Lung metabolites in mice given an oral antibiotic cocktail versus plain water, breathing room air (reversed-phase negative-ion LC-MS)

Male C57BL/6J mice drank water containing ampicillin, neomycin, metronidazole and vancomycin, or plain water, for two weeks. They were then held in ambient air for three hours, and lungs were collected a day later for untargeted metabolite profiling. The cocktail depletes most gut bacteria, so metabolites that bacteria make from dietary compounds and then pass into the circulation are expected to fall.

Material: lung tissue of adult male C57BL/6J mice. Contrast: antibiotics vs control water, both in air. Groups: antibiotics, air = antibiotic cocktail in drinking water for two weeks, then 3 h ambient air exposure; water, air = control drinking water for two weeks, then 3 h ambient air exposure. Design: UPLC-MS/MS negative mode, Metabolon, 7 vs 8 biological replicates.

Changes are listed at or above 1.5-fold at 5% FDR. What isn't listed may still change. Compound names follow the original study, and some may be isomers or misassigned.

Of 203 compounds tested, 4 were higher and 10 lower in “antibiotics, air” than in “water, air”.

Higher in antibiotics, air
2-Hydroxy-3-methylvaleric acid [4.1-fold]
Indolelactic acid [3.1-fold]
Daidzein [2-fold]
Thiamine monophosphate [1.7-fold]

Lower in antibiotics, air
Butyrylglycine [3.8-fold]
Cinnamoylglycine [1.9-fold]
2-Aminophenol sulfate [1.8-fold]
Indoxyl sulfate [1.7-fold]
Isovalerylglycine [1.5-fold]

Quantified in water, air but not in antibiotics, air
3-(3-Sulfooxyphenyl)propanoic acid [8/8 replicates]
Catechol sulfate [8/8 replicates]
Equol sulfate [8/8 replicates]
7-Ketodeoxycholic acid [7/8 replicates]
4-Ethylphenyl sulfate [7/8 replicates]

Several well-known products of gut bacteria are lower or not detected with antibiotics, including indoxyl sulfate, 4-ethylphenyl sulfate, catechol sulfate, equol sulfate and the secondary bile acid 7-ketodeoxycholic acid. Daidzein is higher, which fits the loss of the bacteria that convert this soy isoflavone into equol. Lung tissue holds blood, so many of these metabolites probably reflect circulating levels more than lung metabolism.